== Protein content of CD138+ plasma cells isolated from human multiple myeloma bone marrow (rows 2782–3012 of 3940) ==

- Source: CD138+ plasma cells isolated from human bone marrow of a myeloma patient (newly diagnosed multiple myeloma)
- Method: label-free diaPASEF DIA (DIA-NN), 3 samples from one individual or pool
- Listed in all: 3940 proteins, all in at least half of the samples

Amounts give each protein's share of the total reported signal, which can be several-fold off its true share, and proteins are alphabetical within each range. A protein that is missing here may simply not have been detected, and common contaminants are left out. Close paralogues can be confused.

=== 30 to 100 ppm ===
gene,protein
AAK1,AP2-associated protein kinase 1
AARSD1,Alanyl-tRNA editing protein Aarsd1
ABCB8,Mitochondrial potassium channel ATP-binding subunit
ADPRS,ADP-ribosylhydrolase ARH3
ALDH4A1,"Delta-1-pyrroline-5-carboxylate dehydrogenase, mitochondrial"
ANKFY1,Rabankyrin-5
ANKRD44,Serine/threonine-protein phosphatase 6 regulatory ankyrin repeat subunit B
ARHGAP30,Rho GTPase-activating protein 30
ARL6IP4,ADP-ribosylation factor-like protein 6-interacting protein 4
ARL8B,ADP-ribosylation factor-like protein 8B
ATG5,Autophagy protein 5
ATP6V1C1,V-type proton ATPase subunit C 1
ATPAF2,ATP synthase mitochondrial F1 complex assembly factor 2
ATXN10,Ataxin-10
B4GALT3,"Beta-1,4-galactosyltransferase 3"
BCKDK,Branched-chain alpha-ketoacid dehydrogenase kinase
BIN3,Bridging integrator 3
BOLA3,BolA-like protein 3
BTF3L4,Transcription factor BTF3 homolog 4
C17orf75,Protein Njmu-R1
CARD19,Caspase recruitment domain-containing protein 19
CARS2,"Probable cysteine--tRNA ligase, mitochondrial"
CBFB,Core-binding factor subunit beta
CCDC88A,Girdin
CCDC9,Coiled-coil domain-containing protein 9
CCDC97,Coiled-coil domain-containing protein 97
CDK9,Cyclin-dependent kinase 9
CHP1,Calcineurin B homologous protein 1
CIAO1,Probable cytosolic iron-sulfur protein assembly protein CIAO1
CIAPIN1,Anamorsin
CLMN,Calmin
CLUH,Clustered mitochondria protein homolog
COG1,Conserved oligomeric Golgi complex subunit 1
COG2,Conserved oligomeric Golgi complex subunit 2
COMMD6,COMM domain-containing protein 6
COMMD8,COMM domain-containing protein 8
CORO1B,Coronin-1B
COX6A1,"Cytochrome c oxidase subunit 6A1, mitochondrial"
CPSF4,Cleavage and polyadenylation specificity factor subunit 4
CRELD1,Protein disulfide isomerase CRELD1
CSTF3,Cleavage stimulation factor subunit 3
CTR9,RNA polymerase-associated protein CTR9 homolog
CWF19L1,CWF19-like protein 1
CYRIB,CYFIP-related Rac1 interactor B
DAXX,Death domain-associated protein 6
DCTN4,Dynactin subunit 4
DDX47,Probable ATP-dependent RNA helicase DDX47
DDX52,Probable ATP-dependent RNA helicase DDX52
DHODH,"Dihydroorotate dehydrogenase (quinone), mitochondrial"
DIMT1,Dimethyladenosine transferase
DMAC2,Distal membrane-arm assembly complex protein 2
DMAP1,DNA methyltransferase 1-associated protein 1
DNAJB12,DnaJ homolog subfamily B member 12
DNAJC9,DnaJ homolog subfamily C member 9
DYNC1LI2,Cytoplasmic dynein 1 light intermediate chain 2
DYNLT1,Dynein light chain Tctex-type 1
EDC4,Enhancer of mRNA-decapping protein 4
EIPR1,EARP and GARP complex-interacting protein 1
ELMOD2,ELMO domain-containing protein 2
ELOA,Elongin-A
EMG1,Ribosomal RNA small subunit methyltransferase NEP1
EPHX2,Bifunctional epoxide hydrolase 2
EPS15,Epidermal growth factor receptor substrate 15
ERLIN2,Erlin-2
ERMP1,Endoplasmic reticulum metallopeptidase 1
ERO1B,ERO1-like protein beta
F11R,Junctional adhesion molecule A
FAM114A1,Protein NOXP20
FTO,Alpha-ketoglutarate-dependent dioxygenase FTO
GAK,Cyclin-G-associated kinase
GAPVD1,GTPase-activating protein and VPS9 domain-containing protein 1
GATD1,Glutamine amidotransferase-like class 1 domain-containing protein 1
GBP2,Guanylate-binding protein 2
GCLC,Glutamate--cysteine ligase catalytic subunit
GNAI3,Guanine nucleotide-binding protein G(i) subunit alpha-3
GOPC,Golgi-associated PDZ and coiled-coil motif-containing protein
GPR107,Protein GPR107
GSN,Gelsolin
GTPBP1,GTP-binding protein 1
GUF1,"Translation factor GUF1, mitochondrial"
HACL1,2-hydroxyacyl-CoA lyase 1
HEATR1,HEAT repeat-containing protein 1
HK2,Hexokinase-2
HLA-E,"HLA class I histocompatibility antigen, alpha chain E"
HPRT1,Hypoxanthine-guanine phosphoribosyltransferase
HSD17B11,Estradiol 17-beta-dehydrogenase 11
HSPBP1,Hsp70-binding protein 1
HTATSF1,17S U2 SnRNP complex component HTATSF1
HTRA2,"Serine protease HTRA2, mitochondrial"
ICAM2,Intercellular adhesion molecule 2
IDNK,Probable gluconokinase
IGF2R,Cation-independent mannose-6-phosphate receptor
IMP4,U3 small nucleolar ribonucleoprotein protein IMP4
INPP5D,"Phosphatidylinositol 3,4,5-trisphosphate 5-phosphatase 1"
INSR,Insulin receptor
IRF2BP2,Interferon regulatory factor 2-binding protein 2
IRF5,Interferon regulatory factor 5
KCNAB2,Voltage-gated potassium channel subunit beta-2
KHDC4,KH homology domain-containing protein 4
KIAA1217,Sickle tail protein homolog
KRI1,Protein KRI1 homolog
LAS1L,Ribosomal biogenesis protein LAS1L
LIMS1,LIM and senescent cell antigen-like-containing domain protein 1
LLPH,Protein LLP homolog
LPCAT1,Lysophosphatidylcholine acyltransferase 1
LRP1,Prolow-density lipoprotein receptor-related protein 1
LRRC41,Leucine-rich repeat-containing protein 41
LRWD1,Leucine-rich repeat and WD repeat-containing protein 1
LSP1,Lymphocyte-specific protein 1
MAN2C1,Alpha-mannosidase 2C1
MAP2K4,Dual specificity mitogen-activated protein kinase kinase 4
MAVS,Mitochondrial antiviral-signaling protein
METTL3,N(6)-adenosine-methyltransferase catalytic subunit METTL3
MFAP1,Microfibrillar-associated protein 1
MGST3,"Glutathione S-transferase 3, mitochondrial"
MLIP,Muscular LMNA-interacting protein
MPHOSPH8,M-phase phosphoprotein 8
MRPL18,Large ribosomal subunit protein uL18m
MRPL33,Large ribosomal subunit protein bL33m
MRPL4,Large ribosomal subunit protein uL4m
MRPL50,Large ribosomal subunit protein mL50
MRPS2,Small ribosomal subunit protein uS2m
MSRA,Mitochondrial peptide methionine sulfoxide reductase
MTMR12,Myotubularin-related protein 12
NAA15,"N-alpha-acetyltransferase 15, NatA auxiliary subunit"
NBAS,NBAS subunit of NRZ tethering complex
NCEH1,Neutral cholesterol ester hydrolase 1
NCK2,Cytoplasmic protein NCK2
NDUFAF5,"Arginine-hydroxylase NDUFAF5, mitochondrial"
NELFCD,Negative elongation factor C/D
NES,Nestin
NGDN,Neuroguidin
NOP53,Ribosome biogenesis protein NOP53
NPTN,Neuroplastin
NUCKS1,Nuclear ubiquitous casein and cyclin-dependent kinase substrate 1
NUP37,Nucleoporin Nup37
NUP42,Nucleoporin NUP42
ORM1,Alpha-1-acid glycoprotein 1
OSBPL10,Oxysterol-binding protein-related protein 10
OSGEP,tRNA N6-adenosine threonylcarbamoyltransferase
PACSIN2,Protein kinase C and casein kinase substrate in neurons protein 2
PAF1,RNA polymerase II-associated factor 1 homolog
PAK1,Serine/threonine-protein kinase PAK 1
PARS2,"Probable proline--tRNA ligase, mitochondrial"
PCNA,Proliferating cell nuclear antigen
PDS5B,Sister chromatid cohesion protein PDS5 homolog B
PGP,Glycerol-3-phosphate phosphatase
PHF14,PHD finger protein 14
PIGK,GPI-anchor transamidase
PIH1D1,PIH1 domain-containing protein 1
POF1B,Protein POF1B
POLR2L,"DNA-directed RNA polymerases I, II, and III subunit RPABC5"
POLR3F,DNA-directed RNA polymerase III subunit RPC6
PPIE,Peptidyl-prolyl cis-trans isomerase E
PPP1R12A,Protein phosphatase 1 regulatory subunit 12A
PPP4R3A,Serine/threonine-protein phosphatase 4 regulatory subunit 3A
PRP4K,Serine/threonine-protein kinase PRP4 homolog
PRPF38B,Pre-mRNA-splicing factor 38B
PSMD8,26S proteasome non-ATPase regulatory subunit 8
PSPH,Phosphoserine phosphatase
PTPMT1,Phosphatidylglycerophosphatase and protein-tyrosine phosphatase 1
PTRH1,Peptidyl-tRNA hydrolase
PYGL,"Glycogen phosphorylase, liver form"
RAB13,Ras-related protein Rab-13
RAB27A,Ras-related protein Rab-27A
RAB43,Ras-related protein Rab-43
RABGGTA,Geranylgeranyl transferase type-2 subunit alpha
RBM15,RNA-binding protein 15
RBM19,Probable RNA-binding protein 19
RBM28,RNA-binding protein 28
RBMXL1,"RNA binding motif protein, X-linked-like-1"
RDH13,Retinol dehydrogenase 13
RECQL,ATP-dependent DNA helicase Q1
RETREG3,Reticulophagy regulator 3
RFK,Riboflavin kinase
RIGI,Antiviral innate immune response receptor RIG-I
RING1,E3 ubiquitin-protein ligase RING1
RNF20,E3 ubiquitin-protein ligase BRE1A
RPAP3,RNA polymerase II-associated protein 3
RSF1,Remodeling and spacing factor 1
RSL24D1,Probable ribosome biogenesis protein RLP24
SCCPDH,Saccharopine dehydrogenase-like oxidoreductase
SCRN2,Secernin-2
SCYL2,SCY1-like protein 2
SENP3,Sentrin-specific protease 3
SFXN2,Sideroflexin-2
SGSH,N-sulphoglucosamine sulphohydrolase
SLC25A10,Mitochondrial dicarboxylate carrier
SLC38A10,Solute carrier family 38 member 10
SMPD4,Sphingomyelin phosphodiesterase 4
SP1,Transcription factor Sp1
SPATA20,Spermatogenesis-associated protein 20
SPG7,Mitochondrial inner membrane m-AAA protease component paraplegin
SS18,Protein SSXT
SSNA1,Microtubule nucleation factor SSNA1
STAG2,Cohesin subunit SA-2
STAMBP,STAM-binding protein
STMN1,Stathmin
SUN1,SUN domain-containing protein 1
SYMPK,Symplekin
TBCEL,Tubulin-specific chaperone cofactor E-like protein
TBL3,Transducin beta-like protein 3
TIGAR,"Fructose-2,6-bisphosphatase TIGAR"
TMED8,Protein TMED8
TMEM201,Transmembrane protein 201
TMEM87B,Transmembrane protein 87B
TOMM6,Mitochondrial import receptor subunit TOM6 homolog
TOR1AIP2,Torsin-1A-interacting protein 2
TOR2A,Torsin-2A
TP53BP1,TP53-binding protein 1
TRIP6,Thyroid receptor-interacting protein 6
TRMT1,tRNA (guanine(26)-N(2))-dimethyltransferase
TRMT6,tRNA (adenine(58)-N(1))-methyltransferase non-catalytic subunit TRM6
UBAC1,Ubiquitin-associated domain-containing protein 1
UBR5,E3 ubiquitin-protein ligase UBR5
UQCC6,Ubiquinol-cytochrome c reductase complex assembly factor 6
URB1,Nucleolar pre-ribosomal-associated protein 1
USP15,Ubiquitin carboxyl-terminal hydrolase 15
USP16,Ubiquitin carboxyl-terminal hydrolase 16
UTP3,Something about silencing protein 10
UTP4,U3 small nucleolar RNA-associated protein 4 homolog
VCL,Vinculin
VPS11,Vacuolar protein sorting-associated protein 11 homolog
VPS50,Syndetin
WASHC4,WASH complex subunit 4
WDR26,WD repeat-containing protein 26
WDR55,WD repeat-containing protein 55
WDR70,WD repeat-containing protein 70
WDR91,WD repeat-containing protein 91
XIAP,E3 ubiquitin-protein ligase XIAP
ZNF622,Cytoplasmic 60S subunit biogenesis factor ZNF622